## Valyl-Threonine

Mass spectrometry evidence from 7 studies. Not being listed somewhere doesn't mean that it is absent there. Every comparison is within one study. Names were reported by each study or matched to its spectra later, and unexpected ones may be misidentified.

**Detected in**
- A549 cells (Homo sapiens)	1 study
- A549 cells (Homo sapiens with Rickettsia parkeri)	1 study
- feces (Homo sapiens)	1 study
- hippocampus (Mus musculus)	1 study
- hypothalamus (Mus musculus)	1 study
- medulla (Mus musculus)	1 study
- midbrain (Mus musculus)	1 study
- olfactory bulb (Mus musculus)	1 study
- pons (Mus musculus)	1 study
- thalamus (Mus musculus)	1 study
- basal ganglia (Mus musculus)	1 study
- liver (Mus musculus)	1 study
- cecal contents (Mus musculus)	1 study
- cecal contents (Mus musculus with Eggerthella lenta)	1 study
- large intestine contents (Mus musculus)	1 study
- large intestine contents (Mus musculus with Eggerthella lenta)	1 study
- small intestine contents (Mus musculus)	1 study
- small intestine contents (Mus musculus with Eggerthella lenta)	1 study
- small intestine lumen (microbial community with Homo sapiens)	1 study
- stool (microbial community with Homo sapiens)	1 study

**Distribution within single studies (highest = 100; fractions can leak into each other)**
- Mus musculus: pons 100, midbrain 94, medulla 87, hypothalamus 87, down to olfactory bulb 34

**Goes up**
- colorectal adenoma vs healthy controls, in human feces: 2.1× (n=30)

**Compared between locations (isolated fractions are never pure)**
- cerebellum vs cerebral cortex, both 16 weeks old, in Mus musculus: 1.5× lower (n=16)
- olfactory bulb vs cerebral cortex, in brain regions of 92-week-old wild-type C57BL/6N mice: 2.1× lower (n=15)